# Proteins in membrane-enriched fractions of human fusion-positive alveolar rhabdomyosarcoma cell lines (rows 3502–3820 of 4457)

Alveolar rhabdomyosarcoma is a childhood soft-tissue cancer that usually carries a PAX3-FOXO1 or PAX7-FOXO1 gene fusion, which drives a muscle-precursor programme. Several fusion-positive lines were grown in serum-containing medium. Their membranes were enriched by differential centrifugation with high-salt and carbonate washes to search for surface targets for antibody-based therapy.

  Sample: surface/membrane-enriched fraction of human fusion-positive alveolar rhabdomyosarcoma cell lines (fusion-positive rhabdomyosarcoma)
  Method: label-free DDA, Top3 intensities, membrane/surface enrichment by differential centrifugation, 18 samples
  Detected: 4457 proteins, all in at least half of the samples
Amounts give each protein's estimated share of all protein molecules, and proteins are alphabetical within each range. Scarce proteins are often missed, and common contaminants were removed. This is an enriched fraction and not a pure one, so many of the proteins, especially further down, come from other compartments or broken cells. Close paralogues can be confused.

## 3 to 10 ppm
  ABHD13 – Protein ABHD13 — known location: membrane
  ACOX3 – Peroxisomal acyl-coenzyme A oxidase 3 — known location: peroxisome
  ADAM23 – Disintegrin and metalloproteinase domain-containing protein 23 — known location: cell membrane and secreted
  ADCY6 – Adenylate cyclase type 6 — known location: cell membrane and cell projection
  ADD3 – Gamma-adducin — known location: cytoplasm and cytoskeleton
  ADISSP – Adipose-secreted signaling protein — known location: secreted
  AGPAT4 – 1-acyl-sn-glycerol-3-phosphate acyltransferase delta — known location: endoplasmic reticulum
  AHCYL2 – Adenosylhomocysteinase 3 — known location: cytoplasm and microsome
  AHDC1 – Transcription factor Gibbin — known location: nucleus and chromosome
  AK6 – Adenylate kinase isoenzyme 6 — known location: cytoplasm and nucleus
  AKAP12 – A-kinase anchor protein 12 — known location: cytoplasm and cell cortex
  AKR7A2 – Aflatoxin B1 aldehyde reductase member 2 — known location: mitochondrion and Golgi
  AMBRA1 – Activating molecule in BECN1-regulated autophagy protein 1 — known location: endoplasmic reticulum and cytoplasm
  ANGPTL2 – Angiopoietin-related protein 2 — known location: secreted
  ANK3 – Ankyrin-3 — known location: cytoplasm and cytoskeleton
  ANKHD1 – Ankyrin repeat and KH domain-containing protein 1 — known location: cytoplasm
  ANKRD27 – Ankyrin repeat domain-containing protein 27 — known location: early endosome and late endosome
  AP1G2 – AP-1 complex subunit gamma-like 2 — known location: Golgi and cytoplasmic vesicle membrane
  ARFIP2 – Arfaptin-2 — known location: Golgi
  ARHGEF6 – Rho guanine nucleotide exchange factor 6 — known location: cell projection and lamellipodium
  ARPC2 – Actin-related protein 2/3 complex subunit 2 — known location: cytoplasm and cytoskeleton
  ATF7IP – Activating transcription factor 7-interacting protein 1 — known location: nucleus
  ATP5MJ – ATP synthase F(0) complex subunit j, mitochondrial — known location: mitochondrion
  ATP6V0D2 – V-type proton ATPase subunit d 2
  AURKA – Aurora kinase A — known location: cytoplasm and cytoskeleton
  BIRC6 – Dual E2 ubiquitin-conjugating enzyme/E3 ubiquitin-protein ligase BIRC6 — known location: Golgi and endosome
  BLOC1S4 – Biogenesis of lysosome-related organelles complex 1 subunit 4 — known location: cytoplasm
  BMERB1 – bMERB domain-containing protein 1
  BRD2 – Bromodomain-containing protein 2 — known location: nucleus and chromosome
  BROX – BRO1 domain-containing protein BROX — known location: nucleus
  BUD23 – 18S rRNA (guanine-N(7))-methyltransferase — known location: nucleus and nucleoplasm
  BUD31 – Protein BUD31 homolog — known location: nucleus
  CALCOCO1 – Calcium-binding and coiled-coil domain-containing protein 1 — known location: cytoplasm and nucleus
  CALHM2 – Calcium homeostasis modulator protein 2 — known location: cell membrane
  CARD19 – Caspase recruitment domain-containing protein 19 — known location: nucleus and endoplasmic reticulum
  CCDC127 – Coiled-coil domain-containing protein 127
  CCDC97 – Coiled-coil domain-containing protein 97 — known location: nucleus
  CCNL2 – Cyclin-L2 — known location: nucleus and nucleoplasm
  CDC16 – Cell division cycle protein 16 homolog — known location: cytoplasm and cytoskeleton
  CDC42EP3 – Cdc42 effector protein 3 — known location: endomembrane system and cytoplasm
  CDC42SE2 – CDC42 small effector protein 2 — known location: cytoplasm and cytoskeleton
  CDCA3 – Cell division cycle-associated protein 3 — known location: cytoplasm and cytosol
  CDCA8 – Borealin — known location: nucleus and nucleolus
  CDK13 – Cyclin-dependent kinase 13 — known location: nucleus
  CENPB – Major centromere autoantigen B — known location: nucleus and chromosome
  CEP78 – Centrosomal protein of 78 kDa — known location: cytoplasm and cytoskeleton
  CFAP206 – Cilia- and flagella-associated protein 206 — known location: cytoplasm and cytoskeleton
  CHMP3 – Charged multivesicular body protein 3 — known location: cytoplasm and cytosol
  CHMP5 – Charged multivesicular body protein 5 — known location: cytoplasm and cytosol
  CHST12 – Carbohydrate sulfotransferase 12 — known location: Golgi
  CIAO1 – Probable cytosolic iron-sulfur protein assembly protein CIAO1 — known location: cytoplasm
  CLUH – Clustered mitochondria protein homolog — known location: cytoplasm and cytoplasmic granule
  CNOT3 – CCR4-NOT transcription complex subunit 3 — known location: cytoplasm and nucleus
  COA7 – Cytochrome c oxidase assembly factor 7 — known location: mitochondrion
  COMMD5 – COMM domain-containing protein 5 — known location: cytoplasm and nucleus
  CPM – Carboxypeptidase M — known location: cell membrane
  CRMP1 – Dihydropyrimidinase-related protein 1 — known location: cytoplasm and cytoskeleton
  CTBP1 – C-terminal-binding protein 1 — known location: cytoplasm and nucleus
  CTBP2 – C-terminal-binding protein 2 — known location: nucleus and synapse
  CTCF – Transcriptional repressor CTCF — known location: nucleus and nucleoplasm
  CTSB – Cathepsin B — known location: lysosome and melanosome
  CXXC1 – CXXC-type zinc finger protein 1 — known location: nucleus
  CYBC1 – Cytochrome b-245 chaperone 1 — known location: endoplasmic reticulum
  DCAF5 – DDB1- and CUL4-associated factor 5
  DCPS – m7GpppX diphosphatase — known location: cytoplasm and nucleus
  DCX – Neuronal migration protein doublecortin — known location: cytoplasm and cell projection
  DDA1 – DET1- and DDB1-associated protein 1
  DHX33 – ATP-dependent RNA helicase DHX33 — known location: nucleus and nucleolus
  DHX38 – Pre-mRNA-splicing factor ATP-dependent RNA helicase PRP16 — known location: nucleus
  DLD – Dihydrolipoyl dehydrogenase, mitochondrial — known location: mitochondrion and nucleus
  DNAH6 – Dynein axonemal heavy chain 6 — known location: cytoplasm and cytoskeleton
  DNMT1 – DNA (cytosine-5)-methyltransferase 1 — known location: nucleus
  DOCK11 – Dedicator of cytokinesis protein 11
  DOLPP1 – Dolichyldiphosphatase 1 — known location: endoplasmic reticulum
  DPF2 – Zinc finger protein ubi-d4 — known location: nucleus and cytoplasm
  DSE – Dermatan-sulfate epimerase — known location: endoplasmic reticulum and Golgi
  DSN1 – Kinetochore-associated protein DSN1 homolog — known location: nucleus and chromosome
  DUS3L – tRNA-dihydrouridine(47) synthase [NAD(P)(+)]-like
  DUSP12 – Dual specificity protein phosphatase 12 — known location: nucleus and cytoplasm
  EFL1 – Elongation factor-like GTPase 1
  ELAC2 – Zinc phosphodiesterase ELAC protein 2 — known location: mitochondrion and nucleus
  EMC10 – ER membrane protein complex subunit 10 — known location: endoplasmic reticulum and secreted
  EMC9 – ER membrane protein complex subunit 9 — known location: endoplasmic reticulum
  ENY2 – Transcription and mRNA export factor ENY2 — known location: nucleus and nucleoplasm
  ERBB2 – Receptor tyrosine-protein kinase erbB-2 — known location: cell membrane and cell projection
  ERCC2 – General transcription and DNA repair factor IIH helicase subunit XPD — known location: nucleus and cytoplasm
  ERCC3 – General transcription and DNA repair factor IIH helicase/translocase subunit XPB — known location: nucleus
  ERG28 – Ergosterol biosynthetic protein 28 homolog — known location: endoplasmic reticulum
  ERI1 – 3'-5' exoribonuclease 1 — known location: cytoplasm and nucleus
  ETFA – Electron transfer flavoprotein subunit alpha, mitochondrial — known location: mitochondrion
  ETV3 – ETS translocation variant 3 — known location: nucleus
  FAM234B – Protein FAM234B — known location: membrane and Golgi
  FAM50A – Protein FAM50A — known location: nucleus
  FIBP – Acidic fibroblast growth factor intracellular-binding protein — known location: nucleus and endomembrane system
  FKTN – Ribitol-5-phosphate transferase FKTN — known location: Golgi and cytoplasm
  FNBP4 – Formin-binding protein 4
  FOCAD – Focadhesin — known location: cell junction and focal adhesion
  FZD2 – Frizzled-2 — known location: membrane and cell membrane
  G6PD – Glucose-6-phosphate 1-dehydrogenase — known location: cytoplasm and cytosol
  GARRE1 – Granule associated Rac and RHOG effector protein 1 — known location: cytoplasm and p-body
  GGA1 – ADP-ribosylation factor-binding protein GGA1 — known location: Golgi and endosome membrane
  GHITM – Growth hormone-inducible transmembrane protein — known location: mitochondrion
  GIGYF1 – GRB10-interacting GYF protein 1
  GLB1 – Beta-galactosidase — known location: lysosome and cytoplasm
  GNAZ – Guanine nucleotide-binding protein G(z) subunit alpha — known location: membrane
  GNG5 – Guanine nucleotide-binding protein G(I)/G(S)/G(O) subunit gamma-5 — known location: cell membrane
  GPSM2 – G-protein-signaling modulator 2 — known location: cytoplasm and cell cortex
  GPX4 – Phospholipid hydroperoxide glutathione peroxidase GPX4 — known location: mitochondrion and cytoplasm
  GRB2 – Growth factor receptor-bound protein 2 — known location: nucleus and cytoplasm
  GRSF1 – G-rich sequence factor 1 — known location: mitochondrion and cytoplasm
  GULP1 – PTB domain-containing engulfment adapter protein 1 — known location: cytoplasm
  H3-3A – Histone H3.3 — known location: nucleus and chromosome
  HAUS4 – HAUS augmin-like complex subunit 4 — known location: cytoplasm and cytoskeleton
  HAUS5 – HAUS augmin-like complex subunit 5 — known location: cytoplasm and cytoskeleton
  HAUS7 – HAUS augmin-like complex subunit 7 — known location: cytoplasm and cytoskeleton
  HERPUD1 – Homocysteine-responsive endoplasmic reticulum-resident ubiquitin-like domain member 1 protein — known location: endoplasmic reticulum
  HMGCR – 3-hydroxy-3-methylglutaryl-coenzyme A reductase — known location: endoplasmic reticulum and peroxisome
  HOOK2 – Protein Hook homolog 2 — known location: cytoplasm and cytoskeleton
  IARS2 – Isoleucine--tRNA ligase, mitochondrial — known location: mitochondrion
  INTS4 – Integrator complex subunit 4 — known location: nucleus and cytoplasm
  KCTD12 – BTB/POZ domain-containing protein KCTD12 — known location: presynaptic cell membrane and postsynaptic cell membrane
  KIF20A – Kinesin-like protein KIF20A — known location: Golgi and cytoplasm
  KIFBP – KIF-binding protein — known location: cytoplasm and cytoskeleton
  KLHL41 – Kelch-like protein 41 — known location: cytoplasm and cytoskeleton
  KRI1 – Protein KRI1 homolog
  KRT18 – Keratin, type I cytoskeletal 18 — known location: nucleus and cytoplasm
  L2HGDH – L-2-hydroxyglutarate dehydrogenase, mitochondrial — known location: mitochondrion
  LANCL1 – Glutathione S-transferase LANCL1 — known location: cytoplasm and cell membrane
  LGALS3 – Galectin-3 — known location: cytoplasm and nucleus
  LHFPL2 – LHFPL tetraspan subfamily member 2 protein — known location: membrane
  LLPH – Protein LLP homolog — known location: nucleus and nucleolus
  LRBA – Lipopolysaccharide-responsive and beige-like anchor protein — known location: cell membrane and endoplasmic reticulum
  LSM1 – U6 snRNA-associated Sm-like protein LSm1 — known location: cytoplasm and p-body
  LSM5 – U6 snRNA-associated Sm-like protein LSm5 — known location: nucleus
  MAGI1 – Membrane-associated guanylate kinase, WW and PDZ domain-containing protein 1 — known location: cell junction and tight junction
  MAP2 – Microtubule-associated protein 2 — known location: cytoplasm and cytoskeleton
  MAP3K4 – Mitogen-activated protein kinase kinase kinase 4 — known location: cytoplasm and perinuclear region
  MARK3 – MAP/microtubule affinity-regulating kinase 3 — known location: cell membrane and cell projection
  MCMBP – Mini-chromosome maintenance complex-binding protein — known location: nucleus
  MCTS1 – Malignant T-cell-amplified sequence 1 — known location: cytoplasm
  MED18 – Mediator of RNA polymerase II transcription subunit 18 — known location: nucleus
  MED31 – Mediator of RNA polymerase II transcription subunit 31 — known location: nucleus
  METTL13 – eEF1A lysine and N-terminal methyltransferase — known location: cytoplasm and nucleus
  MFAP3 – Microfibril-associated glycoprotein 3 — known location: cell membrane
  MGRN1 – E3 ubiquitin-protein ligase MGRN1 — known location: early endosome and cytoplasm
  MITD1 – MIT domain-containing protein 1 — known location: late endosome membrane and midbody
  MON2 – Protein MON2 homolog — known location: early endosome membrane
  MPG – DNA-3-methyladenine glycosylase — known location: cytoplasm and mitochondrion
  MPRIP – Myosin phosphatase Rho-interacting protein — known location: cytoplasm and cytoskeleton
  MRFAP1 – MORF4 family-associated protein 1 — known location: nucleus and cytoplasm
  MRPL16 – Large ribosomal subunit protein uL16m — known location: mitochondrion
  MRPL20 – Large ribosomal subunit protein bL20m — known location: mitochondrion
  MRPL58 – Large ribosomal subunit protein mL62 — known location: mitochondrion
  MRPL9 – Large ribosomal subunit protein bL9m — known location: mitochondrion
  MRPS10 – Small ribosomal subunit protein uS10m — known location: mitochondrion
  MTMR14 – Phosphatidylinositol-3,5-bisphosphate 3-phosphatase MTMR14 — known location: cytoplasm
  MTPAP – Poly(A) RNA polymerase, mitochondrial — known location: cytoplasm and mitochondrion
  MTSS2 – Protein MTSS 2 — known location: cytoplasm and cell projection
  MVB12A – Multivesicular body subunit 12A — known location: cytoplasm and nucleus
  MVB12B – Multivesicular body subunit 12B — known location: endosome and late endosome membrane
  MYCBP – c-Myc-binding protein — known location: cytoplasm and nucleus
  NAA50 – N-alpha-acetyltransferase 50 — known location: cytoplasm and nucleus
  NABP2 – SOSS complex subunit B1 — known location: nucleus
  NACC1 – Nucleus accumbens-associated protein 1 — known location: nucleus and cytoplasm
  NAGK – N-acetyl-D-glucosamine kinase
  NCOR1 – Nuclear receptor corepressor 1 — known location: nucleus
  NDE1 – Nuclear distribution protein nudE homolog 1 — known location: cytoplasm and cytoskeleton
  NDUFA5 – NADH dehydrogenase [ubiquinone] 1 alpha subcomplex subunit 5 — known location: mitochondrion
  NDUFAF3 – NADH dehydrogenase [ubiquinone] 1 alpha subcomplex assembly factor 3 — known location: nucleus and mitochondrion
  NEPRO – Nucleolus and neural progenitor protein — known location: nucleus and nucleolus
  NEU1 – Sialidase-1 — known location: lysosome and cell membrane
  NFKB2 – Nuclear factor NF-kappa-B p100 subunit — known location: nucleus and cytoplasm
  NIPSNAP1 – Protein NipSnap homolog 1 — known location: mitochondrion
  NLE1 – Notchless protein homolog 1 — known location: nucleus and nucleolus
  NOL11 – Nucleolar protein 11 — known location: nucleus and nucleolus
  NRSN2 – Neurensin-2 — known location: membrane
  NSUN4 – 5-cytosine rRNA methyltransferase NSUN4 — known location: mitochondrion
  NTMT1 – N-terminal Xaa-Pro-Lys N-methyltransferase 1 — known location: nucleus
  NUF2 – Kinetochore protein Nuf2 — known location: nucleus and chromosome
  NUP37 – Nucleoporin Nup37 — known location: chromosome and centromere
  NUP42 – Nucleoporin NUP42 — known location: nucleus and nuclear pore complex
  NUS1 – Dehydrodolichyl diphosphate synthase complex subunit NUS1 — known location: endoplasmic reticulum
  NUSAP1 – Nucleolar and spindle-associated protein 1 — known location: cytoplasm and nucleus
  ORC3 – Origin recognition complex subunit 3 — known location: nucleus and chromosome
  OSBPL9 – Oxysterol-binding protein-related protein 9 — known location: late endosome membrane and Golgi
  OSTF1 – Osteoclast-stimulating factor 1 — known location: cytoplasm
  PABPC5 – Polyadenylate-binding protein 5 — known location: cytoplasm and mitochondrion
  PACS1 – Phosphofurin acidic cluster sorting protein 1 — known location: Golgi
  PAK4 – Serine/threonine-protein kinase PAK 4 — known location: cytoplasm
  PALS1 – Protein PALS1 — known location: Golgi and cell membrane
  PBDC1 – Protein PBDC1
  PBX2 – Pre-B-cell leukemia transcription factor 2 — known location: nucleus
  PCF11 – Pre-mRNA cleavage complex 2 protein Pcf11 — known location: nucleus
  PDCD2 – Programmed cell death protein 2 — known location: nucleus
  PDCD7 – Programmed cell death protein 7 — known location: nucleus
  PDE4D – 3',5'-cyclic-AMP phosphodiesterase 4D — known location: apical cell membrane and cytoplasm
  PDGFRB – Platelet-derived growth factor receptor beta — known location: cell membrane and cytoplasmic vesicle
  PEBP1 – Phosphatidylethanolamine-binding protein 1 — known location: cytoplasm
  PEX5 – Peroxisomal targeting signal 1 receptor — known location: cytoplasm and cytosol
  PHF6 – PHD finger protein 6 — known location: nucleus and nucleolus
  PIMREG – Protein PIMREG — known location: nucleus and nucleolus
  PKN1 – Serine/threonine-protein kinase N1 — known location: cytoplasm and nucleus
  PLD1 – Phospholipase D1 — known location: cytoplasm and perinuclear region
  PLS3 – Plastin-3 — known location: cytoplasm
  PNMA1 – Paraneoplastic antigen Ma1 — known location: nucleus and nucleolus
  PNMA8A – Paraneoplastic antigen-like protein 8A
  POLR3A – DNA-directed RNA polymerase III subunit RPC1 — known location: nucleus and cytoplasm
  POLR3C – DNA-directed RNA polymerase III subunit RPC3 — known location: nucleus
  POMK – Protein O-mannose kinase — known location: endoplasmic reticulum
  PPME1 – Protein phosphatase methylesterase 1
  PPP2R2A – Serine/threonine-protein phosphatase 2A 55 kDa regulatory subunit B alpha isoform
  PPP2R5C – Serine/threonine-protein phosphatase 2A 56 kDa regulatory subunit gamma isoform — known location: nucleus and chromosome
  PPP4R1 – Serine/threonine-protein phosphatase 4 regulatory subunit 1
  PRIM1 – DNA primase small subunit
  PRIM2 – DNA primase large subunit
  PRKD2 – Serine/threonine-protein kinase D2 — known location: cytoplasm and cell membrane
  PRPSAP2 – Phosphoribosyl pyrophosphate synthase-associated protein 2
  PRR3 – Proline-rich protein 3
  PSME3IP1 – PSME3-interacting protein — known location: nucleus
  PSME4 – Proteasome activator complex subunit 4 — known location: cytoplasm and cytosol
  PTMS – Parathymosin
  PTP4A1 – Protein tyrosine phosphatase type IVA 1 — known location: cell membrane and early endosome
  PTPMT1 – Phosphatidylglycerophosphatase and protein-tyrosine phosphatase 1 — known location: mitochondrion
  RAB5IF – GEL complex subunit OPTI — known location: endoplasmic reticulum and mitochondrion
  RASAL2 – Ras GTPase-activating protein nGAP
  RBM45 – RNA-binding protein 45 — known location: cytoplasm and nucleus
  REEP3 – Receptor expression-enhancing protein 3 — known location: endoplasmic reticulum
  RIOX2 – Ribosomal oxygenase 2 — known location: nucleus and nucleolus
  RMND5A – E3 ubiquitin-protein transferase RMND5A — known location: nucleus and nucleoplasm
  RNF185 – E3 ubiquitin-protein ligase RNF185 — known location: mitochondrion and endoplasmic reticulum
  RNF24 – RING finger protein 24 — known location: Golgi
  RNFT1 – E3 ubiquitin-protein ligase RNFT1 — known location: endoplasmic reticulum
  RNMT – mRNA cap guanine-N(7) methyltransferase — known location: nucleus
  RPAP1 – RNA polymerase II-associated protein 1 — known location: nucleus
  RPP25L – Ribonuclease P protein subunit p25-like protein — known location: nucleus
  RPP38 – Ribonuclease P protein subunit p38 — known location: nucleus and nucleolus
  RRAGA – Ras-related GTP-binding protein A — known location: cytoplasm and nucleus
  RRM1 – Ribonucleoside-diphosphate reductase large subunit — known location: cytoplasm
  RSPRY1 – RING finger and SPRY domain-containing protein 1 — known location: secreted
  RTCA – RNA 3'-terminal phosphate cyclase — known location: nucleus and nucleoplasm
  RWDD4 – RWD domain-containing protein 4
  SASS6 – Spindle assembly abnormal protein 6 homolog — known location: cytoplasm and cytoskeleton
  SAYSD1 – SAYSvFN domain-containing protein 1 — known location: endoplasmic reticulum and cytoplasmic vesicle membrane
  SCAP – Sterol regulatory element-binding protein cleavage-activating protein — known location: endoplasmic reticulum and Golgi
  SCFD2 – Sec1 family domain-containing protein 2
  SDC2 – Syndecan-2 — known location: membrane
  SDK2 – Protein sidekick-2 — known location: cell membrane and synapse
  SDR39U1 – Epimerase family protein SDR39U1
  SELENOT – Thioredoxin reductase-like selenoprotein T — known location: endoplasmic reticulum
  SEPTIN10 – Septin-10 — known location: cytoplasm and cytoskeleton
  SERINC3 – Serine incorporator 3 — known location: cell membrane and Golgi
  SETD3 – Actin-histidine N-methyltransferase — known location: cytoplasm and nucleus
  SETDB1 – Histone-lysine N-methyltransferase SETDB1 — known location: nucleus and cytoplasm
  SHISA2 – Protein shisa-2 homolog — known location: endoplasmic reticulum
  SLC19A1 – Reduced folate transporter — known location: cell membrane and apical cell membrane
  SLC25A19 – Mitochondrial thiamine pyrophosphate carrier — known location: mitochondrion
  SLC25A36 – Solute carrier family 25 member 36 — known location: mitochondrion
  SLC2A4 – Solute carrier family 2, facilitated glucose transporter member 4 — known location: cell membrane and endomembrane system
  SLC37A4 – Glucose-6-phosphate exchanger SLC37A4 — known location: endoplasmic reticulum
  SLC39A11 – Zinc transporter ZIP11 — known location: cell membrane and nucleus
  SLC4A1AP – Kanadaptin — known location: nucleus and cytoplasm
  SLC6A15 – Sodium-dependent neutral amino acid transporter B(0)AT2 — known location: membrane
  SLC9A1 – Sodium/hydrogen exchanger 1 — known location: cell membrane and basolateral cell membrane
  SMARCD2 – SWI/SNF-related matrix-associated actin-dependent regulator of chromatin subfamily D member 2 — known location: nucleus
  SPECC1L – Cytospin-A — known location: cytoplasm and cytoskeleton
  SPR – Sepiapterin reductase — known location: cytoplasm
  STK10 – Serine/threonine-protein kinase 10 — known location: cell membrane
  STK4 – Serine/threonine-protein kinase 4 — known location: cytoplasm and nucleus
  STMN1 – Stathmin — known location: cytoplasm and cytoskeleton
  STXBP6 – Syntaxin-binding protein 6 — known location: cytoplasm and membrane
  SUDS3 – Sin3 histone deacetylase corepressor complex component SDS3 — known location: nucleus
  SYF2 – Pre-mRNA-splicing factor SYF2 — known location: nucleus
  SYTL2 – Synaptotagmin-like protein 2 — known location: cytoplasm and cell membrane
  TAF10 – Transcription initiation factor TFIID subunit 10 — known location: nucleus
  TAF6 – Transcription initiation factor TFIID subunit 6 — known location: nucleus
  TAF9B – Transcription initiation factor TFIID subunit 9B — known location: nucleus
  TAGLN2 – Transgelin-2
  TBC1D17 – TBC1 domain family member 17 — known location: cytoplasmic vesicle and autophagosome
  TFCP2 – Alpha-globin transcription factor CP2 — known location: nucleus
  THADA – tRNA (32-2'-O)-methyltransferase regulator THADA
  THAP11 – THAP domain-containing protein 11 — known location: nucleus and cytoplasm
  TIMM21 – Mitochondrial import inner membrane translocase subunit Tim21 — known location: mitochondrion
  TIMM9 – Mitochondrial import inner membrane translocase subunit Tim9 — known location: mitochondrion
  TIMMDC1 – Complex I assembly factor TIMMDC1, mitochondrial — known location: mitochondrion
  TLE1 – Transducin-like enhancer protein 1 — known location: nucleus
  TMA16 – Translation machinery-associated protein 16 — known location: nucleus
  TMCC3 – Transmembrane and coiled-coil domain protein 3 — known location: endoplasmic reticulum
  TMEM177 – Transmembrane protein 177 — known location: mitochondrion
  TMEM223 – Transmembrane protein 223 — known location: mitochondrion
  TMEM41B – Transmembrane protein 41B — known location: endoplasmic reticulum and endomembrane system
  TMT1B – Thiol S-methyltransferase TMT1B — known location: endoplasmic reticulum and lipid droplet
  TNC – Tenascin — known location: secreted and extracellular space
  TNPO2 – Transportin-2 — known location: cytoplasm and nucleus
  TPCN1 – Two pore channel protein 1 — known location: lysosome and endosome membrane
  TPM2 – Tropomyosin beta chain — known location: cytoplasm and cytoskeleton
  TRAF4 – TNF receptor-associated factor 4 — known location: cytoplasm and nucleus
  TRIP6 – Thyroid receptor-interacting protein 6 — known location: cytoplasm and cytoskeleton
  TSSC4 – U5 small nuclear ribonucleoprotein TSSC4 — known location: nucleus and cytoplasm
  TTC13 – Tetratricopeptide repeat protein 13
  TTC4 – Tetratricopeptide repeat protein 4 — known location: nucleus and nucleoplasm
  UBE2H – Ubiquitin-conjugating enzyme E2 H
  UBE2J2 – Ubiquitin-conjugating enzyme E2 J2 — known location: endoplasmic reticulum
  UBTD1 – Ubiquitin domain-containing protein 1
  UFM1 – Ubiquitin-fold modifier 1 — known location: nucleus and cytoplasm
  UHRF1 – E3 ubiquitin-protein ligase UHRF1 — known location: nucleus
  ULBP3 – UL16-binding protein 3 — known location: cell membrane
  UNC119B – Protein unc-119 homolog B — known location: cell projection and cilium
  UQCC4 – Ubiquinol-cytochrome c reductase complex assembly factor 4 — known location: mitochondrion
  URB1 – Nucleolar pre-ribosomal-associated protein 1 — known location: nucleus and nucleolus
  WDR1 – WD repeat-containing protein 1 — known location: cytoplasm and cytoskeleton
  WDR83 – WD repeat domain-containing protein 83 — known location: cytoplasm and lysosome
  WWP2 – NEDD4-like E3 ubiquitin-protein ligase WWP2 — known location: nucleus
  XRCC4 – DNA repair protein XRCC4 — known location: nucleus and chromosome
  XYLT2 – Xylosyltransferase 2 — known location: Golgi and secreted
  YTHDF3 – YTH domain-containing family protein 3 — known location: cytoplasm and cytosol
  ZC3H8 – Zinc finger CCCH domain-containing protein 8 — known location: nucleus
  ZFP91 – E3 ubiquitin-protein ligase ZFP91 — known location: nucleus
  ZFYVE16 – Zinc finger FYVE domain-containing protein 16 — known location: cytoplasm and early endosome membrane
  ZNF638 – Zinc finger protein 638 — known location: nucleus